Proteins co-purifying with FLAG-tagged MSH2 from etoposide-treated human MDA-MB-231 cells

MSH2 is a mismatch repair protein that pairs with MSH6 (forming MutSα) or MSH3 (MutSβ) to recognize mispaired or looped-out bases in newly replicated DNA. The tagged protein was expressed in the MDA-MB-231 breast cancer cell line, the cells were treated with the topoisomerase II poison etoposide to induce double-strand breaks, and MSH2 complexes were captured on anti-FLAG beads. These were compared with control anti-FLAG pull-downs from treated cells without a tagged bait.

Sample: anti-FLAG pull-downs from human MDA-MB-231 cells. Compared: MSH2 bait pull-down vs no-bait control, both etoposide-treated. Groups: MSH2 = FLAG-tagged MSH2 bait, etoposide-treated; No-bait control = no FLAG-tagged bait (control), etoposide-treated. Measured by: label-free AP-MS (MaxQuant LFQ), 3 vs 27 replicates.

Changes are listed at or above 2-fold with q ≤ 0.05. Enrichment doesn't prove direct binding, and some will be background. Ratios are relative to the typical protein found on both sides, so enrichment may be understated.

Of 1178 proteins tested, 3 were enriched.

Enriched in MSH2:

| symbol | protein | factor |
| --- | --- | --- |
| MSH2 | DNA mismatch repair protein Msh2 | 270000x |
| MSH6 | DNA mismatch repair protein Msh6 | 82000x |
| SMARCAD1 | SWI/SNF-related matrix-associated actin-dependent regulator of chromatin subfamily A containing DEAD/H box 1 | 220x |

MSH6, the partner of MSH2 in the MutSα mismatch sensor, co-purifies at very high enrichment. The chromatin remodeler SMARCAD1 also stands out, consistent with its reported association with MSH2–MSH6 during replication-coupled repair.